## Mus musculus Programmed cell death protein 2-like (Pdcd2l)

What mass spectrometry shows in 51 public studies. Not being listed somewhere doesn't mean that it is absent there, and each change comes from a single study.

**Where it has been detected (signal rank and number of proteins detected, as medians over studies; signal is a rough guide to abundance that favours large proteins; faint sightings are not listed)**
  MII oocytes	#700 of 5200 (2 studies, 580 to 820)
  late 2-cell embryo	#810 of 5200 (2 studies, 590 to 1000)
  late 1-cell embryo	#830 of 5200 (2 studies, 520 to 1100)
  oocytes	#1200 of 3600 (3 studies, 1100 to 1700)
  morula	#1500 of 4300 (2 studies, 1100 to 1900)
  oocytes and preimplantation embryos	#1600 of 2600 (1 study)
  round spermatids	#2600 of 6100 (2 studies, 2200 to 3000)
  glomerulus	#2900 of 6300 (1 study)
  full-grown oocytes	#2100 of 3200 (2 studies, 1400 to 2800)
  B16-F10 cells	#3800 of 7400 (1 study)
  embryonic stem cells	#3700 of 6800 (6 studies, 3200 to 4500)
  testis	#4200 of 8500 (4 studies, 2700 to 5400)
  primary myoblasts	#3700 of 6000 (1 study)
  E0771 cells	#3800 of 6000 (1 study)
  N9 microglia	#4000 of 6300 (1 study)
  RAW264.7 cells	#4000 of 6200 (1 study)
  colon epithelial cells	#4500 of 7700 (1 study)
  CD8+ T cells	#4400 of 7400 (4 studies, 4300 to 4800)
  J774A.1 cells	#4000 of 5900 (1 study)
  anterior presomitic mesoderm	#4600 of 7500 (1 study)
  embryonic fibroblasts	#4700 of 7700 (7 studies, 4200 to 5700)
  posterior presomitic mesoderm	#4800 of 7400 (1 study)
  cortical astrocytes	#4500 of 6500 (1 study)
  primary neurons	#5300 of 9200 (1 study)
  spinal cord macrophages	#5200 of 8400 (1 study)
  IMG microglial cells	#5300 of 7700 (2 studies, 4900 to 5700)
  spinal cord stem cell cultures	#5400 of 7700 (1 study)

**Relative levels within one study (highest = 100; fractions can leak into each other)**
  late 1-cell embryo 100, MII oocytes 94, late 2-cell embryo 89, 4-cell embryo 79, down to blastocyst 19

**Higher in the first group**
  activated vs naive, in primary B cells from mouse lymph nodes: 7.1x (n=3)
  LPS and IL-4 (24 h) vs naive, in CD19+ B cells sorted from lymph nodes of adult C57BL/6 mice: 4.2x (n=3)
  anti-CD40 (40 h) vs naive, in B cells purified from lymph nodes of adult C57BL/6 mice: 2.3x (n=3)
  anti-CD40 + IL-4 (40 h) vs naive, in B cells purified from lymph nodes of adult C57BL/6 mice: 7.1x (n=3)
  anti-IgM (40 h) vs naive, in B cells purified from lymph nodes of adult C57BL/6 mice: 4.5x (n=3)
  anti-IgM + anti-CD40 (40 h) vs naive, in B cells purified from lymph nodes of adult C57BL/6 mice: 4.9x (n=3); this study has 2 more such comparisons
  Compound 27 Elovl1 inhibitor (5 days) vs vehicle, in cytoplasmic fraction of bone marrow cells from INR leukemic mice co-cultured with bone marrow endothelial cells: 2.9x (n=3)
  CD3/CD28 activation for 48 h vs non-stimulated, empty vector, in primary CD4+ T cells from mice transduced with an empty vector: 1.6x (n=4)
  CD3/CD28 stimulation for 48 h vs not stimulated, Foxk1 knockout, in CD8+ T cells from wild-type mice: 2.4x (n=4)
  LPS (6 h) vs untreated, in immortalized mouse macrophages (wild type): 2.8x (n=3)
  postnatal day 10 vs day 5, in oocytes isolated from mouse ovaries: 2.9x (n=6)
  postnatal day 15 vs day 10, in oocytes isolated from mouse ovaries: 8.8x (n=6)
  postnatal day 21 vs day 15, in oocytes isolated from mouse ovaries: 1.5x (n=6)
  zygotene vs leptotene spermatocytes, in sorted male germ cells from mouse testis: 2x (n=3)

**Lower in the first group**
  rapamycin vs no rapamycin, both with anti-IgM + anti-CD40 + IL-4, in primary B cells from mouse lymph nodes, activated in culture: 4x (n=3)
  blastocyst vs full-grown oocyte, in blastocysts from C57BL/6J female x PWK/PhJ male mice, cultured in vitro from 8-cell embryos vs full-grown oocytes of C57BL/6J female mice: quantified only in Full-grown oocyte (n=2)
  CYLD-deficient vs wild-type, day 3 of reprogramming, in mouse embryonic fibroblasts and early iPSC colonies during reprogramming with Yamanaka factors: 1.9x (n=3)
  72 h vs 0 h, in mouse embryonic stem cell-derived gastruloids: 1.8x (n=3)
  120 h vs 0 h, in mouse embryonic stem cell-derived gastruloids: 1.5x (n=3)